**Arabidopsis thaliana FTIP3 (FT-interacting protein 3) [Q9M2R0]**

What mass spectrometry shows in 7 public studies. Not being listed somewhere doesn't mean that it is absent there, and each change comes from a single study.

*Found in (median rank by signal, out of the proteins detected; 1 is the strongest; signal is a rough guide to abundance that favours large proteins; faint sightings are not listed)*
- seed; no. 1600 of 7800 (1 study)
- root; no. 2900 of 7600 (3 studies, 1900 to 3200)
- leaf; no. 3000 of 4300 (1 study)

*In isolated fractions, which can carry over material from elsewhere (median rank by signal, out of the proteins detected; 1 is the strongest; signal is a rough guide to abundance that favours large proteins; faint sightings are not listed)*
- seed, monosomes; no. 800 of 6300 (1 study)

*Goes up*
- seeds of Arabidopsis thaliana accession Cvi-0 vs seeds of Arabidopsis thaliana accession Col-0; Cvi-0 vs Col-0, imbibed seeds, monosomal fraction: 3.4× (n=3)
- seeds of Arabidopsis thaliana accession Cvi-0 vs seeds of Arabidopsis thaliana accession Col-0; Cvi-0 vs Col-0, imbibed seeds, polysomal fraction: 2.1× (n=3)

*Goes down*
- Arabidopsis thaliana Col-0 plants; nitrogen starvation vs control with nitrogen: 1.6× (n=4)